## Amuc_1705 (Endoribonuclease L-PSP) in Akkermansia muciniphila

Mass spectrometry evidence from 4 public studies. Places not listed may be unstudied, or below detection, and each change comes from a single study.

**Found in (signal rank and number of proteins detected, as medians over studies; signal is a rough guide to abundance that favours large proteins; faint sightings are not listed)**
cultured cells | rank 310 of 1100 (2 studies, 200 to 420)
feces (Mus musculus with Bacteroides caecimuris with Akkermansia muciniphila) | rank 1000 of 3900 (1 study)

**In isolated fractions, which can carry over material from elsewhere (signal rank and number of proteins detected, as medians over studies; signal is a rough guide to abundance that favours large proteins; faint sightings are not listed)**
cultured cells, EV-free supernatant | rank 83 of 1000 (1 study)

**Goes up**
added Akkermansia muciniphila vs Bacteroides caecimuris alone, in control mice, in feces of gnotobiotic mice colonized with Bacteroides caecimuris: quantified only in wild type, +Akkermansia (n=6)
added Akkermansia muciniphila vs Bacteroides caecimuris alone, in Hsp60-deleted mice, in feces of gnotobiotic mice colonized with Bacteroides caecimuris: quantified only in Hsp60 deletion, +Akkermansia (n=6)